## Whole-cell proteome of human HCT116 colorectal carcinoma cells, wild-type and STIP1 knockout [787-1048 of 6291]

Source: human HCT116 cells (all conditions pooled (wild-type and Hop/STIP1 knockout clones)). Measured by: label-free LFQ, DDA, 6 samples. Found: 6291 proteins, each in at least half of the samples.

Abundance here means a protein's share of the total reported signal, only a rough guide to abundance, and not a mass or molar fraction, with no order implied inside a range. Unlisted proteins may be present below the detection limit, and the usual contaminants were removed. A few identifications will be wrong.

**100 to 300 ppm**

| gene | protein |
| --- | --- |
| A0A1W2PNV4 | Actin-related protein 2/3 complex subunit 1A |
| ABHD11 | sn-1-specific diacylglycerol lipase ABHD11 |
| ACO1 | Cytoplasmic aconitate hydratase |
| ACOT7 | Cytosolic acyl coenzyme A thioester hydrolase |
| ADH5 | Alcohol dehydrogenase class-3 |
| ADNP | Activity-dependent neuroprotector homeobox protein |
| ADSL | Adenylosuccinate lyase |
| AFG3L2 | Mitochondrial inner membrane m-AAA protease component AFG3L2 |
| AGPS | Alkyldihydroxyacetonephosphate synthase, peroxisomal |
| ALCAM | CD166 antigen |
| ALDH2 | Aldehyde dehydrogenase, mitochondrial |
| ALDH3A2 | Aldehyde dehydrogenase family 3 member A2 |
| ALDOC | Fructose-bisphosphate aldolase C |
| AP3D1 | AP-3 complex subunit delta-1 |
| API5 | Apoptosis inhibitor 5 |
| APRT | Adenine phosphoribosyltransferase |
| ARCN1 | Coatomer subunit delta |
| ARHGAP18 | Rho GTPase-activating protein 18 |
| ATXN2L | Ataxin-2-like protein |
| B2M | Beta-2-microglobulin |
| BAG6 | Large proline-rich protein BAG6 |
| BCAP31 | B-cell receptor-associated protein 31 |
| BLVRB | Flavin reductase (NADPH) |
| BMS1 | Ribosome biogenesis protein BMS1 homolog |
| BRIX1 | Ribosome biogenesis protein BRX1 homolog |
| CA2 | Carbonic anhydrase 2 |
| CAVIN1 | Caveolae-associated protein 1 |
| CBX5 | Chromobox protein homolog 5 |
| CD9 | CD9 antigen |
| CDCP1 | CUB domain-containing protein 1 |
| CDH3 | Cadherin-3 |
| CDV3 | Protein CDV3 homolog |
| CIAPIN1 | Anamorsin |
| CNN3 | Calponin-3 |
| CNOT1 | CCR4-NOT transcription complex subunit 1 |
| CNPY2 | Protein canopy homolog 2 |
| COMT | Catechol O-methyltransferase |
| COPS2 | COP9 signalosome complex subunit 2 |
| COPS3 | COP9 signalosome complex subunit 3 |
| CPNE1 | Copine-1 |
| CPSF6 | Cleavage and polyadenylation specificity factor subunit 6 |
| CSDE1 | Cold shock domain-containing protein E1 |
| CSNK2B | Casein kinase II subunit beta |
| CTPS1 | CTP synthase 1 |
| CTSB | Cathepsin B |
| CTTN | Src substrate cortactin |
| DCTN2 | Dynactin subunit 2 |
| DCTPP1 | dCTP pyrophosphatase 1 |
| DDX19A | ATP-dependent RNA helicase DDX19A |
| DEK | Protein DEK |
| DIS3 | Exosome complex exonuclease RRP44 |
| DKC1 | H/ACA ribonucleoprotein complex subunit DKC1 |
| DNAJA2 | DnaJ homolog subfamily A member 2 |
| DNAJB1 | DnaJ homolog subfamily B member 1 |
| DNAJC7 | DnaJ homolog subfamily C member 7 |
| DNM2 | Dynamin-2 |
| DNPEP | Aspartyl aminopeptidase |
| DUT | Deoxyuridine 5'-triphosphate nucleotidohydrolase, mitochondrial |
| EBNA1BP2 | Probable rRNA-processing protein EBP2 |
| ECPAS | Proteasome adapter and scaffold protein ECM29 |
| EIF2S2 | Eukaryotic translation initiation factor 2 subunit 2 |
| EIF3K | Eukaryotic translation initiation factor 3 subunit K |
| ELOC | Elongin-C |
| ENAH | Protein enabled homolog |
| EPB41L2 | Band 4.1-like protein 2 |
| EPCAM | Epithelial cell adhesion molecule |
| EPHA2 | Ephrin type-A receptor 2 |
| ESYT1 | Extended synaptotagmin-1 |
| ETFB | Electron transfer flavoprotein subunit beta |
| FAF2 | FAS-associated factor 2 |
| FAM120A | Constitutive coactivator of PPAR-gamma-like protein 1 |
| FAM3C | Protein FAM3C |
| FAU | Ubiquitin-like FUBI-ribosomal protein eS30 fusion protein |
| FDPS | Farnesyl pyrophosphate synthase |
| FKBP3 | Peptidyl-prolyl cis-trans isomerase FKBP3 |
| FLII | Protein flightless-1 homolog |
| GATD3 | Glutamine amidotransferase-like class 1 domain-containing protein 3, mitochondrial |
| GBF1 | Golgi-specific brefeldin A-resistance guanine nucleotide exchange factor 1 |
| GEMIN5 | Gem-associated protein 5 |
| GFPT1 | Glutamine--fructose-6-phosphate aminotransferase [isomerizing] 1 |
| GLOD4 |  |
| GLRX3 | Glutaredoxin-3 |
| GNB2 | Guanine nucleotide-binding protein G(I)/G(S)/G(T) subunit beta-2 |
| GOLGB1 | Golgin subfamily B member 1 |
| GORASP2 | Golgi reassembly-stacking protein 2 |
| GRB2 | Growth factor receptor-bound protein 2 |
| GSPT1 | Eukaryotic peptide chain release factor GTP-binding subunit ERF3A |
| GTF2F1 | General transcription factor IIF subunit 1 |
| GTPBP4 | GTP-binding protein 4 |
| H0YC42 | Tumor protein D52 |
| H2AC20/H2AC18 | Histone H2A type 2-C |
| HADH | Hydroxyacyl-coenzyme A dehydrogenase, mitochondrial |
| HAT1 | Histone acetyltransferase type B catalytic subunit |
| HCFC1 | Host cell factor 1 |
| HDGFL2 | Hepatoma-derived growth factor-related protein 2 |
| HDHD5 | Haloacid dehalogenase-like hydrolase domain-containing 5 |
| HEXB | Beta-hexosaminidase subunit beta |
| HK1 | Hexokinase-1 |
| HMGB3 | High mobility group protein B3 |
| HMOX2 | Heme oxygenase 2 |
| HPRT1 | Hypoxanthine-guanine phosphoribosyltransferase |
| HSPA4L | Heat shock 70 kDa protein 4L |
| HUWE1 | E3 ubiquitin-protein ligase HUWE1 |
| IDH3B | Isocitrate dehydrogenase [NAD] subunit beta, mitochondrial |
| IGF2BP2 | Insulin-like growth factor 2 mRNA-binding protein 2 |
| IGF2BP3 | Insulin-like growth factor 2 mRNA-binding protein 3 |
| IGF2R | Cation-independent mannose-6-phosphate receptor |
| IPO4 | Importin-4 |
| ITGA3 | Integrin alpha-3 |
| ITGA6 | Integrin alpha-6 |
| KDM3B | Lysine-specific demethylase 3B |
| KLC1 | Kinesin light chain 1 |
| KPNA3 | Importin subunit alpha-4 |
| KPNA6 | Importin subunit alpha-7 |
| LGALS3 | Galectin-3 |
| LMAN2 | Vesicular integral-membrane protein VIP36 |
| LRBA | Lipopolysaccharide-responsive and beige-like anchor protein |
| LYAR | Cell growth-regulating nucleolar protein |
| LYPLA2 | Acyl-protein thioesterase 2 |
| MAT2B | Methionine adenosyltransferase 2 subunit beta |
| MBNL1 | Muscleblind-like protein 1 |
| MDC1 | Mediator of DNA damage checkpoint protein 1 |
| ME1 | NADP-dependent malic enzyme |
| MPHOSPH10 | U3 small nucleolar ribonucleoprotein protein MPP10 |
| MRPL1 | Large ribosomal subunit protein uL1m |
| MRTO4 | mRNA turnover protein 4 homolog |
| MVP | Major vault protein |
| MYG1 | MYG1 exonuclease |
| NANS | N-acetylneuraminate-9-phosphate synthase |
| NDUFA5 | NADH dehydrogenase [ubiquinone] 1 alpha subcomplex subunit 5 |
| NDUFV1 | NADH dehydrogenase [ubiquinone] flavoprotein 1, mitochondrial |
| NOSIP | Nitric oxide synthase-interacting protein |
| NPC2 | NPC intracellular cholesterol transporter 2 |
| NQO1 | NAD(P)H dehydrogenase [quinone] 1 |
| NSFL1C | NSFL1 cofactor p47 |
| NT5DC1 | 5'-nucleotidase domain-containing protein 1 |
| NUDT21 | Cleavage and polyadenylation specificity factor subunit 5 |
| NUDT5 | ADP-sugar pyrophosphatase |
| NUP133 | Nuclear pore complex protein Nup133 |
| NUP205 | Nuclear pore complex protein Nup205 |
| NUP98 | Nuclear pore complex protein Nup98-Nup96 |
| OCIAD1 | OCIA domain-containing protein 1 |
| PCK2 | Phosphoenolpyruvate carboxykinase [GTP], mitochondrial |
| PDCD6 | Programmed cell death protein 6 |
| PDHB | Pyruvate dehydrogenase E1 component subunit beta, mitochondrial |
| PDLIM5 | PDZ and LIM domain protein 5 |
| PDP1 | [Pyruvate dehydrogenase [acetyl-transferring]]-phosphatase 1, mitochondrial |
| PES1 | Pescadillo homolog |
| PFAS | Phosphoribosylformylglycinamidine synthase |
| PFDN2 | Prefoldin subunit 2 |
| PFDN5 | Prefoldin subunit 5 |
| PFKL | ATP-dependent 6-phosphofructokinase, liver type |
| PKP3 | Plakophilin-3 |
| PLRG1 | Pleiotropic regulator 1 |
| PMPCA | Mitochondrial-processing peptidase subunit alpha |
| PNN | Pinin |
| PNP | Purine nucleoside phosphorylase |
| POLR2A | DNA-directed RNA polymerase II subunit RPB1 |
| PPA2 | Inorganic pyrophosphatase 2, mitochondrial |
| PPID | Peptidyl-prolyl cis-trans isomerase D |
| PPME1 | Protein phosphatase methylesterase 1 |
| PPP3CA | Protein phosphatase 3 catalytic subunit alpha |
| PRKAR1A | cAMP-dependent protein kinase type I-alpha regulatory subunit |
| PRMT1 | Protein arginine N-methyltransferase 1 |
| PRPF4 | U4/U6 small nuclear ribonucleoprotein Prp4 |
| PRPF40A | Pre-mRNA-processing factor 40 homolog A |
| PRPF6 | Pre-mRNA-processing factor 6 |
| PRRC2C | Protein PRRC2C |
| PSMA2 | Proteasome subunit alpha type-2 |
| PSMB2 | Proteasome subunit beta type-2 |
| PSMD12 | 26S proteasome non-ATPase regulatory subunit 12 |
| PSMD5 | 26S proteasome non-ATPase regulatory subunit 5 |
| PSME2 | Proteasome activator complex subunit 2 |
| PSME3 | Proteasome activator complex subunit 3 |
| PSPC1 | Paraspeckle component 1 |
| PTK7 | Inactive tyrosine-protein kinase 7 |
| PYGB | Glycogen phosphorylase, brain form |
| RAB14 | Ras-related protein Rab-14 |
| RAB5C | Ras-related protein Rab-5C |
| RAD23B | UV excision repair protein RAD23 homolog B |
| RAP1B/RAP1BL | Ras-related protein Rap-1b |
| RAVER1 | Ribonucleoprotein PTB-binding 1 |
| RBM25 | RNA-binding protein 25 |
| RBM39 | RNA-binding protein 39 |
| RBM4 | RNA-binding protein 4 |
| RCN2 | Reticulocalbin-2 |
| RNPS1 | RNA-binding protein with serine-rich domain 1 |
| RPA1 | Replication protein A 70 kDa DNA-binding subunit |
| RPA2 | Replication protein A 32 kDa subunit |
| RPA3 | Replication protein A 14 kDa subunit |
| RPL18A | Large ribosomal subunit protein eL20 |
| RPL31 | Large ribosomal subunit protein eL31 |
| RPS10/RPS10P5 | Small ribosomal subunit protein eS10 |
| RPS26/RPS26P11 | Small ribosomal subunit protein eS26 |
| RPS27 | Small ribosomal subunit protein eS27 |
| RRM1 | Ribonucleoside-diphosphate reductase large subunit |
| RRP1B | Ribosomal RNA processing protein 1 homolog B |
| RRS1 | Ribosome biogenesis regulatory protein homolog |
| RTRAF | RNA transcription, translation and transport factor protein |
| S100A13 | Protein S100-A13 |
| SARNP | SAP domain-containing ribonucleoprotein |
| SCP2 | Sterol carrier protein 2 |
| SCRIB | Protein scribble homolog |
| SDF2L1 | Stromal cell-derived factor 2-like protein 1 |
| SDHB | Succinate dehydrogenase [ubiquinone] iron-sulfur subunit, mitochondrial |
| SEC23IP | SEC23-interacting protein |
| SEPTIN11 | Septin-11 |
| SF3A2 | Splicing factor 3A subunit 2 |
| SLC1A5 | Neutral amino acid transporter B(0) |
| SMC1A | Structural maintenance of chromosomes protein 1A |
| SMC3 | Structural maintenance of chromosomes protein 3 |
| SMS | Spermine synthase |
| SNRPA | U1 small nuclear ribonucleoprotein A |
| SNRPD1 | Small nuclear ribonucleoprotein Sm D1 |
| SNRPD3 | Small nuclear ribonucleoprotein Sm D3 |
| SNW1 | SNW domain-containing protein 1 |
| SON | Protein SON |
| SPR | Sepiapterin reductase |
| SRP14 | Signal recognition particle 14 kDa protein |
| SRP54 | Signal recognition particle subunit SRP54 |
| SRP68 | Signal recognition particle subunit SRP68 |
| SRP72 | Signal recognition particle subunit SRP72 |
| SRRM1 | Serine/arginine repetitive matrix protein 1 |
| SRSF2 | Serine/arginine-rich splicing factor 2 |
| STAU1 | Double-stranded RNA-binding protein Staufen homolog 1 |
| STK39 | STE20/SPS1-related proline-alanine-rich protein kinase |
| SUCLG1 | Succinate--CoA ligase [ADP/GDP-forming] subunit alpha, mitochondrial |
| SUMO2 | Small ubiquitin-related modifier 2 |
| SUPT6H | Transcription elongation factor SPT6 |
| TBL3 | Transducin beta-like protein 3 |
| TCEA1 | Transcription elongation factor A protein 1 |
| TCF25 | Ribosome quality control complex subunit TCF25 |
| TCOF1 | Treacle protein |
| TFAM | Transcription factor A, mitochondrial |
| TGM2 | Protein-glutamine gamma-glutamyltransferase 2 |
| TIAL1 | Nucleolysin TIAR |
| TIMM44 | Mitochondrial import inner membrane translocase subunit TIM44 |
| TMED9 | Transmembrane emp24 domain-containing protein 9 |
| TMSB4X | Thymosin beta-4 |
| TMX1 | Thioredoxin-related transmembrane protein 1 |
| TOMM22 | Mitochondrial import receptor subunit TOM22 homolog |
| TOMM34 | Mitochondrial import receptor subunit TOM34 |
| TOP2A | DNA topoisomerase 2-alpha |
| TPM2 | Tropomyosin 2 |
| TRIP6 | Thyroid receptor-interacting protein 6 |
| TRMT10C | tRNA methyltransferase 10 homolog C |
| TSR1 | Pre-rRNA-processing protein TSR1 homolog |
| TUBA1C | Tubulin alpha-1C chain |
| TUBG1/TUBG2 | Tubulin gamma-1 chain |
| TXNDC12 | Thioredoxin domain-containing protein 12 |
| UBA6 | Ubiquitin-like modifier-activating enzyme 6 |
| UBTF | Nucleolar transcription factor 1 |
| UCHL5 | Ubiquitin carboxyl-terminal hydrolase |
| UNC45A | Protein unc-45 homolog A |
| USP11 | Ubiquitin carboxyl-terminal hydrolase 11 |
| USP14 | Ubiquitin carboxyl-terminal hydrolase 14 |
| USP39 | Ubiquitin carboxyl-terminal hydrolase 39 |
| UTP14A | U3 small nucleolar RNA-associated protein 14 homolog A |
| VAT1 | Synaptic vesicle membrane protein VAT-1 homolog |
| VPS35 | Vacuolar protein sorting-associated protein 35 |
| VRK1 | Serine/threonine-protein kinase VRK1 |
| ZFR | Zinc finger RNA-binding protein |